## Bos taurus MAP2K2, Dual specificity mitogen-activated protein kinase kinase 2

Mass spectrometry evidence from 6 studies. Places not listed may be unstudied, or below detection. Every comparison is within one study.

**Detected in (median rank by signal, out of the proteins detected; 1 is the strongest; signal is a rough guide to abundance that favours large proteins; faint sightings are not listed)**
• anterior pituitary; no. 790 of 3800 (1 study)
• oocytes; no. 380 of 840 (1 study)
• milk somatic cells; no. 550 of 1500 (1 study)
• kidney; no. 2300 of 5200 (1 study)
• rumen epithelium; no. 1700 of 3000 (1 study)
• arcuate nucleus; no. 2500 of 4300 (1 study)